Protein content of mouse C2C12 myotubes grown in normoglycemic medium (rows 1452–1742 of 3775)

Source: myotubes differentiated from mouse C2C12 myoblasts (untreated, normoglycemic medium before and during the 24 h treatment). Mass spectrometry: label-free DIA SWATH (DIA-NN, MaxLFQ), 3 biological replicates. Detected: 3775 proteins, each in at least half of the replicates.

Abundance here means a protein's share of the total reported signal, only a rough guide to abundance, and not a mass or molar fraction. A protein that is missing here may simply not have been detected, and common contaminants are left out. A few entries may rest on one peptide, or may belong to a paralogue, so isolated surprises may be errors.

| rank | gene name | name | abundance (ppm) |
| --- | --- | --- | --- |
| 1452 | Slc25a12 | Electrogenic aspartate/glutamate antiporter SLC25A12, mitochondrial | 140 |
| 1453 | Nfkb2 | Nuclear factor NF-kappa-B p100 subunit | 140 |
| 1454 | Ube4b | Ubiquitin conjugation factor E4 B | 140 |
| 1455 | Crabp2 | Cellular retinoic acid-binding protein 2 | 140 |
| 1456 | Nudt21 | Cleavage and polyadenylation specificity factor subunit 5 | 140 |
| 1457 | Sccpdh | Saccharopine dehydrogenase-like oxidoreductase | 140 |
| 1458 | Prrc1 | Protein PRRC1 | 140 |
| 1459 | Gba |  | 140 |
| 1460 | Cul2 | Cullin-2 | 140 |
| 1461 | Sugt1 | Protein SGT1 homolog | 140 |
| 1462 | Smc1a | Structural maintenance of chromosomes protein 1A | 140 |
| 1463 | Hexa | Beta-hexosaminidase subunit alpha | 140 |
| 1464 | Hibadh | 3-hydroxyisobutyrate dehydrogenase, mitochondrial | 140 |
| 1465 | Cdk4 | Cyclin-dependent kinase 4 | 140 |
| 1466 | Rhob | Rho-related GTP-binding protein RhoB | 140 |
| 1467 | Rnmt | mRNA cap guanine-N(7) methyltransferase | 140 |
| 1468 | Rps27a | Ubiquitin-ribosomal protein eS31 fusion protein | 140 |
| 1469 | Ctnna2 | Catenin alpha-2 | 140 |
| 1470 | Ctbp1 | C-terminal-binding protein 1 | 140 |
| 1471 | Ndufs4 | NADH dehydrogenase [ubiquinone] iron-sulfur protein 4, mitochondrial | 140 |
| 1472 | Rcn2 | Reticulocalbin-2 | 140 |
| 1473 | Flot2 | Flotillin-2 | 140 |
| 1474 | Asap1 | Arf-GAP with SH3 domain, ANK repeat and PH domain-containing protein 1 | 140 |
| 1475 | Actr1a | Alpha-centractin | 140 |
| 1476 | Ppp1r7 | Protein phosphatase 1 regulatory subunit 7 | 140 |
| 1477 | Tnnt3 | Troponin T, fast skeletal muscle | 140 |
| 1478 | Enah | Protein enabled homolog | 140 |
| 1479 | Tsc22d1 | TSC22 domain family protein 1 | 140 |
| 1480 | Ipo4 | Importin-4 | 140 |
| 1481 | Cars1 | Cysteine--tRNA ligase, cytoplasmic | 140 |
| 1482 | Dnajb1 | DnaJ homolog subfamily B member 1 | 140 |
| 1483 | Erlin2 | Erlin-2 | 140 |
| 1484 | Cp | Ceruloplasmin | 140 |
| 1485 | Bles03 | UPF0696 protein C11orf68 homolog | 140 |
| 1486 | Tmx4 | Thioredoxin-related transmembrane protein 4 | 140 |
| 1487 | Numa1 | Nuclear mitotic apparatus protein 1 | 140 |
| 1488 | Fbxw8 | F-box/WD repeat-containing protein 8 | 140 |
| 1489 | Pld3 | 5'-3' exonuclease PLD3 | 140 |
| 1490 | Asah1 | Acid ceramidase | 140 |
| 1491 | Vps25 | Vacuolar protein-sorting-associated protein 25 | 140 |
| 1492 | Ndufa5 | NADH dehydrogenase [ubiquinone] 1 alpha subcomplex subunit 5 | 140 |
| 1493 | Cox7a2 | Cytochrome c oxidase subunit 7A2, mitochondrial | 140 |
| 1494 | Ufc1 | Ubiquitin-fold modifier-conjugating enzyme 1 | 140 |
| 1495 | Emb | Embigin | 140 |
| 1496 | Cops7a | COP9 signalosome complex subunit 7a | 140 |
| 1497 | Snx18 | Sorting nexin-18 | 140 |
| 1498 | Slc25a10 | Mitochondrial dicarboxylate carrier | 140 |
| 1499 | Cept1 | Choline/ethanolaminephosphotransferase 1 | 140 |
| 1500 | Casq2 | Calsequestrin-2 | 140 |
| 1501 | Gsdmd | Gasdermin-D | 140 |
| 1502 | Ppp2r2a | Serine/threonine-protein phosphatase 2A 55 kDa regulatory subunit B alpha isoform | 140 |
| 1503 | Hnrnpul1 | Heterogeneous nuclear ribonucleoprotein U-like protein 1 | 140 |
| 1504 | Gfpt1 | Glutamine--fructose-6-phosphate aminotransferase [isomerizing] 1 | 140 |
| 1505 | Poldip2 | Polymerase delta-interacting protein 2 | 140 |
| 1506 | Eef1e1 | Eukaryotic translation elongation factor 1 epsilon-1 | 140 |
| 1507 | Usp9x | Ubiquitin carboxyl-terminal hydrolase 9X | 140 |
| 1508 | Pc | Pyruvate carboxylase, mitochondrial | 140 |
| 1509 | Phldb1 | Pleckstrin homology-like domain family B member 1 | 130 |
| 1510 | Arpp19 | cAMP-regulated phosphoprotein 19 | 130 |
| 1511 | Dtd2 | D-aminoacyl-tRNA deacylase 2 | 130 |
| 1512 | Creg1 | Protein CREG1 | 130 |
| 1513 | Ckap5 | Cytoskeleton-associated protein 5 | 130 |
| 1514 | Sec62 | Translocation protein SEC62 | 130 |
| 1515 | Sec23ip | SEC23-interacting protein | 130 |
| 1516 | Cryz | Quinone oxidoreductase | 130 |
| 1517 | Ociad1 | OCIA domain-containing protein 1 | 130 |
| 1518 | Ndufb5 | NADH dehydrogenase [ubiquinone] 1 beta subcomplex subunit 5, mitochondrial | 130 |
| 1519 | Dap | Death-associated protein 1 | 130 |
| 1520 | Nudt2 | Bis(5'-nucleosyl)-tetraphosphatase [asymmetrical] | 130 |
| 1521 | Mtch1 | Mitochondrial carrier homolog 1 | 130 |
| 1522 | Fkbp7 | Peptidyl-prolyl cis-trans isomerase FKBP7 | 130 |
| 1523 | Spart | Spartin | 130 |
| 1524 | Nfu1 | NFU1 iron-sulfur cluster scaffold homolog, mitochondrial | 130 |
| 1525 | Bcas2 | Pre-mRNA-splicing factor SPF27 | 130 |
| 1526 | Sf1 | Splicing factor 1 | 130 |
| 1527 | Gcdh | Glutaryl-CoA dehydrogenase, mitochondrial | 130 |
| 1528 | Dnajc10 | DnaJ homolog subfamily C member 10 | 130 |
| 1529 | Slc6a6 | Sodium- and chloride-dependent taurine transporter | 130 |
| 1530 | Casp3 | Caspase-3 | 130 |
| 1531 | Plbd2 | Putative phospholipase B-like 2 | 130 |
| 1532 | Srpra | Signal recognition particle receptor subunit alpha | 130 |
| 1533 | Aldob | Fructose-bisphosphate aldolase B | 130 |
| 1534 | Atp8a2 | Phospholipid-transporting ATPase IB | 130 |
| 1535 | Tm9sf2 | Transmembrane 9 superfamily member 2 | 130 |
| 1536 | Slc25a1 | Tricarboxylate transport protein, mitochondrial | 130 |
| 1537 | Rbm14 | RNA-binding protein 14 | 130 |
| 1538 | Snx1 | Sorting nexin-1 | 130 |
| 1539 | Papss1 | Bifunctional 3'-phosphoadenosine 5'-phosphosulfate synthase 1 | 130 |
| 1540 | Sar1b | Small COPII coat GTPase SAR1B | 130 |
| 1541 | Acsl4 | Long-chain-fatty-acid--CoA ligase 4 | 130 |
| 1542 | Ndufb3 | NADH dehydrogenase [ubiquinone] 1 beta subcomplex subunit 3 | 130 |
| 1543 | Ca5b | Carbonic anhydrase 5B, mitochondrial | 130 |
| 1544 | Afap1 | Actin filament-associated protein 1 | 130 |
| 1545 | Wasf2 | Actin-binding protein WASF2 | 130 |
| 1546 | Rpe | Ribulose-phosphate 3-epimerase | 130 |
| 1547 | Palm | Paralemmin-1 | 130 |
| 1548 | Sec63 | Translocation protein SEC63 homolog | 130 |
| 1549 | Map2k3 | Dual specificity mitogen-activated protein kinase kinase 3 | 130 |
| 1550 | Eml1 | Echinoderm microtubule-associated protein-like 1 | 130 |
| 1551 | Eea1 | Early endosome antigen 1 | 130 |
| 1552 | Sec16a | Protein transport protein Sec16A | 130 |
| 1553 | Pfkp | ATP-dependent 6-phosphofructokinase, platelet type | 130 |
| 1554 | Mrpl28 | Large ribosomal subunit protein bL28m | 130 |
| 1555 | Acyp1 | Acylphosphatase-1 | 130 |
| 1556 | Col5a1 | Collagen alpha-1(V) chain | 130 |
| 1557 | Atxn2l | Ataxin-2-like protein | 130 |
| 1558 | Mrc2 | C-type mannose receptor 2 | 130 |
| 1559 | Nudt5 | ADP-sugar pyrophosphatase | 130 |
| 1560 | Aif1l | Allograft inflammatory factor 1-like | 130 |
| 1561 | Msrb3 | Methionine-R-sulfoxide reductase B3, mitochondrial | 130 |
| 1562 | Csk | Tyrosine-protein kinase CSK | 130 |
| 1563 | Wipi1 | WD repeat domain phosphoinositide-interacting protein 1 | 130 |
| 1564 | Vwa8 | von Willebrand factor A domain-containing protein 8 | 130 |
| 1565 | Osbpl9 | Oxysterol-binding protein-related protein 9 | 130 |
| 1566 | Arpc1a | Actin-related protein 2/3 complex subunit 1A | 130 |
| 1567 | Kif20b | Kinesin-like protein KIF20B | 130 |
| 1568 | Sqstm1 | Sequestosome-1 | 130 |
| 1569 | Nid2 | Nidogen-2 | 130 |
| 1570 | Nap1l4 | Nucleosome assembly protein 1-like 4 | 130 |
| 1571 | Mybbp1a | Myb-binding protein 1A | 130 |
| 1572 | Dbnl | Drebrin-like protein | 130 |
| 1573 | Adss2 | Adenylosuccinate synthetase isozyme 2 | 130 |
| 1574 | Slc16a1 | Monocarboxylate transporter 1 | 130 |
| 1575 | Snrnp40 | U5 small nuclear ribonucleoprotein 40 kDa protein | 130 |
| 1576 | Gmppb | Mannose-1-phosphate guanylyltransferase catalytic subunit beta | 130 |
| 1577 | Dpp3 | Dipeptidyl peptidase 3 | 130 |
| 1578 | Rab6a | Ras-related protein Rab-6A | 130 |
| 1579 | Diaph1 | Protein diaphanous homolog 1 | 120 |
| 1580 | Lrrc47 | Leucine-rich repeat-containing protein 47 | 120 |
| 1581 | Atad1 | Outer mitochondrial transmembrane helix translocase | 120 |
| 1582 | Mt1 | Metallothionein-1 | 120 |
| 1583 | Ablim1 | Actin-binding LIM protein 1 | 120 |
| 1584 | Acat2 | Acetyl-CoA acetyltransferase, cytosolic | 120 |
| 1585 | Cops2 | COP9 signalosome complex subunit 2 | 120 |
| 1586 | Lin7c | Protein lin-7 homolog C | 120 |
| 1587 | Pdxdc1 | Pyridoxal-dependent decarboxylase domain-containing protein 1 | 120 |
| 1588 | Srrm2 | Serine/arginine repetitive matrix protein 2 | 120 |
| 1589 | Plp2 | Proteolipid protein 2 | 120 |
| 1590 | Nisch | Nischarin | 120 |
| 1591 | Cpne3 | Copine-3 | 120 |
| 1592 | Oxsr1 | Serine/threonine-protein kinase OSR1 | 120 |
| 1593 | Top2b | DNA topoisomerase 2-beta | 120 |
| 1594 | Drap1 | Dr1-associated corepressor | 120 |
| 1595 | Fndc3b | Fibronectin type III domain-containing protein 3B | 120 |
| 1596 | Pcolce | Procollagen C-endopeptidase enhancer 1 | 120 |
| 1597 | Ppp2ca | Serine/threonine-protein phosphatase 2A catalytic subunit alpha isoform | 120 |
| 1598 | Znf551 | Zinc finger protein 551 | 120 |
| 1599 | Rtn2 | Reticulon-2 | 120 |
| 1600 | Smu1 | WD40 repeat-containing protein SMU1 | 120 |
| 1601 | Pgam2 | Phosphoglycerate mutase 2 | 120 |
| 1602 | Map1s | Microtubule-associated protein 1S | 120 |
| 1603 | Dglucy | D-glutamate cyclase, mitochondrial | 120 |
| 1604 | Tns3 | Tensin-3 | 120 |
| 1605 | Bcat2 | Branched-chain-amino-acid aminotransferase, mitochondrial | 120 |
| 1606 | Pcca | Propionyl-CoA carboxylase alpha chain, mitochondrial | 120 |
| 1607 | Gorasp2 | Golgi reassembly-stacking protein 2 | 120 |
| 1608 | Strn3 | Striatin-3 | 120 |
| 1609 | Gpx8 | Probable glutathione peroxidase 8 | 120 |
| 1610 | Apobec2 | C->U-editing enzyme APOBEC-2 | 120 |
| 1611 | Apoo | MICOS complex subunit Mic26 | 120 |
| 1612 | Rcc1 | Regulator of chromosome condensation | 120 |
| 1613 | Flii | Protein flightless-1 homolog | 120 |
| 1614 | Nif3l1 | NIF3-like protein 1 | 120 |
| 1615 | Naga | Alpha-N-acetylgalactosaminidase | 120 |
| 1616 | Ppp3r1 | Calcineurin subunit B type 1 | 120 |
| 1617 | Rbm8a | RNA-binding protein 8A | 120 |
| 1618 | Cndp2 | Cytosolic non-specific dipeptidase | 120 |
| 1619 | Dhrs7 | Dehydrogenase/reductase SDR family member 7 | 120 |
| 1620 | Efhd2 | EF-hand domain-containing protein D2 | 120 |
| 1621 | Stoml3 | Stomatin-like protein 3 | 120 |
| 1622 | Suox | Sulfite oxidase, mitochondrial | 120 |
| 1623 | Prune1 | Exopolyphosphatase PRUNE1 | 120 |
| 1624 | Ppp1r14b | Protein phosphatase 1 regulatory subunit 14B | 120 |
| 1625 | Sec61b | Protein transport protein Sec61 subunit beta | 120 |
| 1626 | Rrm1 | Ribonucleoside-diphosphate reductase large subunit | 120 |
| 1627 | Prpf31 | U4/U6 small nuclear ribonucleoprotein Prp31 | 120 |
| 1628 | Srprb | Signal recognition particle receptor subunit beta | 120 |
| 1629 | Crkl | Crk-like protein | 120 |
| 1630 | Hsd11b1 | 11-beta-hydroxysteroid dehydrogenase 1 | 120 |
| 1631 | Ldb3 | LIM domain-binding protein 3 | 120 |
| 1632 | Tra2a | Transformer-2 protein homolog alpha | 120 |
| 1633 | Npm3 | Nucleoplasmin-3 | 120 |
| 1634 | Tmed2 | Transmembrane emp24 domain-containing protein 2 | 120 |
| 1635 | Lamtor5 | Ragulator complex protein LAMTOR5 | 120 |
| 1636 | Pdk1 | [Pyruvate dehydrogenase (acetyl-transferring)] kinase isozyme 1, mitochondrial | 120 |
| 1637 | Rgl1 | Ral guanine nucleotide dissociation stimulator-like 1 | 120 |
| 1638 | Arsb | Arylsulfatase B | 120 |
| 1639 | Eif1ax | Eukaryotic translation initiation factor 1A, X-chromosomal | 120 |
| 1640 | Trmt112 | Multifunctional methyltransferase subunit TRM112-like protein | 120 |
| 1641 | Stxbp3 | Syntaxin-binding protein 3 | 120 |
| 1642 | Pik3c3 | Phosphatidylinositol 3-kinase catalytic subunit type 3 | 120 |
| 1643 | Cops3 | COP9 signalosome complex subunit 3 | 120 |
| 1644 | Lamtor3 | Ragulator complex protein LAMTOR3 | 120 |
| 1645 | Strbp | Spermatid perinuclear RNA-binding protein | 120 |
| 1646 | Ctnnbl1 | Beta-catenin-like protein 1 | 120 |
| 1647 | Grb2 | Growth factor receptor-bound protein 2 | 120 |
| 1648 | Ube2o | (E3-independent) E2 ubiquitin-conjugating enzyme UBE2O | 120 |
| 1649 | Mogs | Mannosyl-oligosaccharide glucosidase | 120 |
| 1650 | Ciapin1 | Anamorsin | 120 |
| 1651 | Oasl2 | 2'-5'-oligoadenylate synthase-like protein 2 | 120 |
| 1652 | Ssr3 | Translocon-associated protein subunit gamma | 120 |
| 1653 | Nip7 | 60S ribosome subunit biogenesis protein NIP7 homolog | 120 |
| 1654 | Psmb8 | Proteasome subunit beta type-8 | 120 |
| 1655 | Snx5 | Sorting nexin-5 | 120 |
| 1656 | Abcd3 | ATP-binding cassette sub-family D member 3 | 120 |
| 1657 | Srp54 | Signal recognition particle subunit SRP54 | 120 |
| 1658 | Golga5 | Golgin subfamily A member 5 | 120 |
| 1659 | Septin5 | Septin-5 | 120 |
| 1660 | Mprip | Myosin phosphatase Rho-interacting protein | 120 |
| 1661 | Mcm2 | DNA replication licensing factor MCM2 | 120 |
| 1662 | Dync1li2 | Cytoplasmic dynein 1 light intermediate chain 2 | 120 |
| 1663 | Sgpl1 | Sphingosine-1-phosphate lyase 1 | 120 |
| 1664 | Ipo7 | Importin-7 | 120 |
| 1665 | Dpy19l1 | Protein C-mannosyl-transferase DPY19L1 | 120 |
| 1666 | Pon3 | Serum paraoxonase/lactonase 3 | 120 |
| 1667 | Vasp | Vasodilator-stimulated phosphoprotein | 120 |
| 1668 | Nomo1 | BOS complex subunit NOMO1 | 120 |
| 1669 | Mical1 | [F-actin]-monooxygenase MICAL1 | 120 |
| 1670 | Ccar1 | Cell division cycle and apoptosis regulator protein 1 | 120 |
| 1671 | Hmgb2 | High mobility group protein B2 | 120 |
| 1672 | Cln5 | Bis(monoacylglycero)phosphate synthase CLN5 | 120 |
| 1673 | Eif3m | Eukaryotic translation initiation factor 3 subunit M | 120 |
| 1674 | Tpbg | Trophoblast glycoprotein | 110 |
| 1675 | Clint1 | Clathrin interactor 1 | 110 |
| 1676 | Ndufb4 | NADH dehydrogenase [ubiquinone] 1 beta subcomplex subunit 4 | 110 |
| 1677 | Kpna4 | Importin subunit alpha-3 | 110 |
| 1678 | Ddx46 | Probable ATP-dependent RNA helicase DDX46 | 110 |
| 1679 | Stub1 | E3 ubiquitin-protein ligase CHIP | 110 |
| 1680 | Micos13 | MICOS complex subunit MIC13 | 110 |
| 1681 | Dclk2 | Serine/threonine-protein kinase DCLK2 | 110 |
| 1682 | Dpysl4 | Dihydropyrimidinase-related protein 4 | 110 |
| 1683 | Ppm1a | Protein phosphatase 1A | 110 |
| 1684 | Psip1 | PC4 and SFRS1-interacting protein | 110 |
| 1685 | Nup93 | Nuclear pore complex protein Nup93 | 110 |
| 1686 | Mdp1 | Magnesium-dependent phosphatase 1 | 110 |
| 1687 | Dnah2 | Dynein axonemal heavy chain 2 | 110 |
| 1688 | Slk | STE20-like serine/threonine-protein kinase | 110 |
| 1689 | Gipc1 | PDZ domain-containing protein GIPC1 | 110 |
| 1690 | Dek | Protein DEK | 110 |
| 1691 | Lsm4 | U6 snRNA-associated Sm-like protein LSm4 | 110 |
| 1692 | Sec23b | Protein transport protein Sec23B | 110 |
| 1693 | Mrps5 | Small ribosomal subunit protein uS5m | 110 |
| 1694 | Tnpo1 | Transportin-1 | 110 |
| 1695 | Cab39l | Calcium-binding protein 39-like | 110 |
| 1696 | Lrrk2 | Leucine-rich repeat serine/threonine-protein kinase 2 | 110 |
| 1697 | Cbx5 | Chromobox protein homolog 5 | 110 |
| 1698 | Gyg1 | Glycogenin-1 | 110 |
| 1699 | Galk2 | N-acetylgalactosamine kinase | 110 |
| 1700 | Eml2 | Echinoderm microtubule-associated protein-like 2 | 110 |
| 1701 | Glrx5 | Glutaredoxin-related protein 5, mitochondrial | 110 |
| 1702 | Larp1 | La-related protein 1 | 110 |
| 1703 | Fip1l1 | Pre-mRNA 3'-end-processing factor FIP1 | 110 |
| 1704 | Hyi | Putative hydroxypyruvate isomerase | 110 |
| 1705 | Slirp | SRA stem-loop-interacting RNA-binding protein, mitochondrial | 110 |
| 1706 | Trmt1 | tRNA (guanine(26)-N(2))-dimethyltransferase | 110 |
| 1707 | Prkaa1 | 5'-AMP-activated protein kinase catalytic subunit alpha-1 | 110 |
| 1708 | Uap1l1 | UDP-N-acetylhexosamine pyrophosphorylase-like protein 1 | 110 |
| 1709 | Arl2 | ADP-ribosylation factor-like protein 2 | 110 |
| 1710 | Stxbp1 | Syntaxin-binding protein 1 | 110 |
| 1711 | Myo1b | Unconventional myosin-Ib | 110 |
| 1712 | Cnot1 | CCR4-NOT transcription complex subunit 1 | 110 |
| 1713 | Tgfb1i1 | Transforming growth factor beta-1-induced transcript 1 protein | 110 |
| 1714 | Basp1 | Brain acid soluble protein 1 | 110 |
| 1715 | Clasp1 | CLIP-associating protein 1 | 110 |
| 1716 | Plxna2 | Plexin-A2 | 110 |
| 1717 | Top1 | DNA topoisomerase 1 | 110 |
| 1718 | Uba6 | Ubiquitin-like modifier-activating enzyme 6 | 110 |
| 1719 | Nup133 | Nuclear pore complex protein Nup133 | 110 |
| 1720 | Msi2 | RNA-binding protein Musashi homolog 2 | 110 |
| 1721 | Ech1 | Delta(3,5)-Delta(2,4)-dienoyl-CoA isomerase, mitochondrial | 110 |
| 1722 | Hmgb3 | High mobility group protein B3 | 110 |
| 1723 | Chchd3 | MICOS complex subunit Mic19 | 110 |
| 1724 | Slc44a2 | Choline transporter-like protein 2 | 110 |
| 1725 | Copz2 | Coatomer subunit zeta-2 | 110 |
| 1726 | Trnt1 | CCA tRNA nucleotidyltransferase 1, mitochondrial | 110 |
| 1727 | Ssu72 | RNA polymerase II subunit A C-terminal domain phosphatase SSU72 | 110 |
| 1728 | Slc25a20 | Mitochondrial carnitine/acylcarnitine carrier protein | 110 |
| 1729 | Rpl29 | Large ribosomal subunit protein eL29 | 110 |
| 1730 | Manf | Mesencephalic astrocyte-derived neurotrophic factor | 110 |
| 1731 | Sgcd | Delta-sarcoglycan | 110 |
| 1732 | Mat2b | Methionine adenosyltransferase 2 subunit beta | 110 |
| 1733 | Mcm4 | DNA replication licensing factor MCM4 | 110 |
| 1734 | Postn | Periostin | 110 |
| 1735 | Dr1 | Protein Dr1 | 110 |
| 1736 | Gpc1 | Glypican-1 | 110 |
| 1737 | Tollip | Toll-interacting protein | 110 |
| 1738 | Ube2a | Ubiquitin-conjugating enzyme E2 A | 110 |
| 1739 | Sdf2l1 | Stromal cell-derived factor 2-like protein 1 | 110 |
| 1740 | Stmn2 | Stathmin-2 | 110 |
| 1741 | Mob4 | MOB-like protein phocein | 110 |
| 1742 | Unc45b | Protein unc-45 homolog B | 110 |